HMOX2 (Heme oxygenase 2), Sus scrofa

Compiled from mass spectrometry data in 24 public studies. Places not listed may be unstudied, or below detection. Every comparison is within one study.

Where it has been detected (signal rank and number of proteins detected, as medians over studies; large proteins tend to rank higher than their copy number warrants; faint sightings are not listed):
left atrium	#870 of 5200 (1 study)
right ventricle	#860 of 5000 (1 study)
left ventricle	#890 of 5000 (1 study)
endometrium	#1000 of 5100 (1 study)
right atrium	#1000 of 5200 (1 study)
peripheral blood mononuclear cells	#890 of 2800 (1 study)
lung	#1300 of 6100 (1 study)
pancreas	#1400 of 6500 (2 studies, 1200 to 1700)
proximal colon	#1100 of 3500 (1 study)
stomach fundus	#950 of 2400 (1 study)
IPEC-J2 cells (Sus scrofa with Salmonella enterica)	#890 of 2100 (1 study)
pancreatic ductal organoids	#1800 of 8300 (1 study)
granulosa cells	#1200 of 3700 (2 studies, 940 to 1500)
jejunum	#1200 of 3500 (1 study)
heart left ventricle	#1200 of 3500 (1 study)
sperm	#850 of 1700 (1 study)
oocytes	#890 of 1700 (1 study)
pituitary gland	#1700 of 6400 (1 study)
liver	#1400 of 3700 (2 studies, 1100 to 1700)
kidney	#1300 of 3300 (1 study)
IPEC-J2 cells	#1100 of 2000 (1 study)
caudate nucleus	#1700 of 5100 (1 study)
sperm	#1100 of 1800 (1 study)
breast	#1200 of 2200 (1 study)
ileum	#1500 of 3300 (1 study)
anterior pituitary cells	#2100 of 6400 (1 study)
stomach pylorus	#1500 of 3000 (1 study)
cerebral cortex	#1900 of 4600 (1 study)
longissimus dorsi muscle	#2100 of 5100 (1 study)
lung	#2300 of 4600 (1 study)
cecum	#2100 of 3500 (1 study)
duodenum	#2200 of 3500 (1 study)
distal colon	#2200 of 3200 (1 study)

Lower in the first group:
6 months vs 0 months old, large-body Lijiang pigs [longissimus dorsi muscle of large-body Lijiang pigs]: 2.1x (n=3)